UTP21 – U3 small nucleolar RNA-associated protein 21, Saccharomyces cerevisiae [Q06078]

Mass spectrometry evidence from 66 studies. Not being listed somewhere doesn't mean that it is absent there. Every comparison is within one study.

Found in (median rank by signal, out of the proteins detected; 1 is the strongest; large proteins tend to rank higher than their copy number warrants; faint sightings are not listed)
* cultured cells  rank 1300 of 3400 (56 studies, middle half 1100 to 1700)

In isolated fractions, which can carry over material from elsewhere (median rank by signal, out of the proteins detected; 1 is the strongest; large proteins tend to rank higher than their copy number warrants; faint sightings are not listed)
* cultured cells, nucleus  rank 120 of 3400 (1 study)
* cultured cells, chromatin  rank 140 of 4300 (2 studies, 100 to 180)
* cultured cells, pellet fraction (high molecular weight complexes)  rank 140 of 830 (1 study)
* cultured cells, 24,000 g pellet  rank 370 of 3400 (1 study)
* cultured cells, 78,000 g pellet  rank 370 of 2800 (1 study)
* cultured cells, ribosomes  rank 360 of 1900 (1 study)
* cultured cells, 12,000 g pellet  rank 540 of 3600 (1 study)
* cultured cells, crude membranes  rank 570 of 3500 (1 study)
* cultured cells, insoluble fraction  rank 680 of 3000 (2 studies, 600 to 760)
* cultured cells, 6,000 g pellet  rank 880 of 4000 (1 study)
* cultured cells, mitochondria  rank 830 of 3000 (1 study)
* cultured cells, 1,000 g pellet  rank 1100 of 3900 (1 study)

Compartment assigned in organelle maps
* nucleus  yeast cells

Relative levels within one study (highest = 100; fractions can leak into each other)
* fractions of cultured cells: crude membranes 100, ER membranes, Rtn1 immunoisolation 79, whole 48, carbonate-washed membranes 47
* fractions of cultured cells: 24,000 g pellet 100, 78,000 g pellet 80, 12,000 g pellet 71, 6,000 g pellet 49, down to cytosol 10

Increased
* 2 h recovery vs YPE growth, wild type — Saccharomyces cerevisiae cells — 1.8-fold (n=3)

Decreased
* tunicamycin (4 h) vs untreated — wild-type Saccharomyces cerevisiae cells grown in SCD medium — 1.9-fold (n=4)
* tunicamycin (4 h) vs untreated, in rpn4 deletion cells — wild-type Saccharomyces cerevisiae cells grown in SCD medium — 2-fold (n=4)
* 46 °C for 10 min vs 25 °C — soluble fraction of Saccharomyces cerevisiae cultures — quantified only in 25 °C (n=3)
* 46 °C for 30 min vs 25 °C — soluble fraction of Saccharomyces cerevisiae cultures — quantified only in 25 °C (n=3)
* ups1Δ vs wild type — Saccharomyces cerevisiae cells grown in synthetic complete glucose medium — 1.6-fold (n=4)
* Zeocin vs untreated, in wild-type cells — chromatin fraction of alpha-factor G1-arrested Saccharomyces cerevisiae cells — 2.6-fold (n=3)
* 42 °C for 60 min vs 25 °C, Hsf1-depleted Msn2/4-deleted cells — Saccharomyces cerevisiae cells — 2.9-fold (n=3)
* 37 °C for 60 min vs 25 °C, Hsf1-depleted Msn2/4-deleted cells — Saccharomyces cerevisiae cells — 2.2-fold (n=3)
* Hsf1 depletion with Msn2/Msn4 deletion vs wild type, at 37 °C for 60 min — Saccharomyces cerevisiae cells — 1.7-fold (n=3)
* Hsf1 depletion with Msn2/Msn4 deletion vs control strain, at 42 °C for 30 min — Saccharomyces cerevisiae anchor-away strain cells — 1.6-fold (n=3)
* desiccated and rehydrated soluble fraction vs total lysate — clarified lysate of Saccharomyces cerevisiae BY4742 cells from log-phase culture — 2-fold (n=3)
* 8 mM DTT (2 h) vs untreated — whole-cell homogenate of Saccharomyces cerevisiae (strain SSY122) cells grown in SCD medium — 1.6-fold (n=3)
* 2 ug/ml tunicamycin (3 h) vs untreated — whole-cell homogenate of Saccharomyces cerevisiae (strain SSY122) cells grown in SCD medium — 1.8-fold (n=3)
* ethanol vs glucose as carbon source, wild type — Saccharomyces cerevisiae cells — 1.6-fold (n=4)

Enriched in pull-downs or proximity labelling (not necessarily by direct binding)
* eGFP-Atg8 pull-down (wild-type Ede1) vs untagged control — anti-GFP pull-downs from rapamycin-treated Saccharomyces cerevisiae cells — 16-fold (n=4)
* eGFP-Atg8 pull-down (Ede1 AIM mutant) vs untagged control — anti-GFP pull-downs from rapamycin-treated Saccharomyces cerevisiae cells — 32-fold (n=4)
* Nhp2-myc pull-down vs control pull-down — anti-myc immunoprecipitates from Saccharomyces cerevisiae cells — quantified only in Nhp2-myc IP (n=3)
* eIF2A-TAP pull-down vs total lysate input — Saccharomyces cerevisiae eIF2A-TAP strain with catalytic-dead Xrn1 (D206A), grown in YPGlu medium — 2.3-fold (n=6)
* GFP-Mrp17 pull-down vs GFP alone — anti-GFP pull-downs from Saccharomyces cerevisiae cells expressing GFP, induced with galactose for 5 h — 3.9-fold (n=4)
* Pwp2-GFP pull-down vs GFP alone, both with empty vector — GFP-Trap pull-downs from baker's yeast cells — quantified only in Pwp2 ev (n=4)
* Pwp2-GFP pull-down vs GFP alone, both with b2-DHFR clogger induced — GFP-Trap pull-downs from baker's yeast cells — 9700-fold (n=4)
* Utp18-GFP pull-down vs GFP alone, both with empty vector — GFP-Trap pull-downs from baker's yeast cells — quantified only in Utp18 ev (n=4)
* Utp18-GFP pull-down vs GFP alone, both with b2-DHFR clogger induced — GFP-Trap pull-downs from baker's yeast cells — 4700-fold (n=4)

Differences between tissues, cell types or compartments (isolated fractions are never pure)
* pellet vs supernatant fraction, unstressed — high-speed sedimentation fractions of cross-linked lysate of Saccharomyces cerevisiae cells expressing Myc-tagged Tpk3 — 11-fold higher (n=3)
* Elo3-isolated ER membranes vs whole cell lysate — Saccharomyces cerevisiae cells expressing Elo3 bait grown in SCD complete medium — 1.8-fold lower (n=3)
* Rtn1-isolated ER membranes vs whole cell lysate — Saccharomyces cerevisiae cells expressing Rtn1 bait grown in SCD complete medium — 2.1-fold lower (n=3)